# Rattus norvegicus Proton-coupled amino acid transporter 1 (Slc36a1)

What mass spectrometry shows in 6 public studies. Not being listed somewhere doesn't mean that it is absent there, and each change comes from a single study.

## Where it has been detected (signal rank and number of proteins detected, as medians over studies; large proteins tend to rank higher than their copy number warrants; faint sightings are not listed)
  cultured neuronal cells	no. 840 of 6300 (1 study)
  INS-1E cells	no. 3500 of 10000 (1 study)
  INS-1 cells	no. 2800 of 4600 (1 study)

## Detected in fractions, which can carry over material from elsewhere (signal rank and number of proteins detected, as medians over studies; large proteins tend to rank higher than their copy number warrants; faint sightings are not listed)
  INS-1E cells, membranes	no. 2600 of 9300 (1 study)

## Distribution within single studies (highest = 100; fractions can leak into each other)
  fractions of INS-1E cells: membranes 100, whole 69, nucleus 42

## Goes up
  3 h after oleic acid vs before treatment, in lung tissue of rats: 2.3-fold (n=3)

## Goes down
  bile acid diet (1% w/w, 10 days) vs control diet, in colonic epithelial cells isolated from male Wistar Munich rats: 1.8-fold (n=5)

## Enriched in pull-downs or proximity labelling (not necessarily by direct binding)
  UV crosslinking vs no UV, after pacSph labelling, in streptavidin pull-downs of pacSph-labelled sphingolipid-protein complexes from Sgpl1-knockout rat Ins1E cells: 7.3-fold (n=4, technical repeats)

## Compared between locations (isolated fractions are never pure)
  nucleus vs total lysate, in Rattus norvegicus INS-1E cells: 1.8-fold lower (n=3)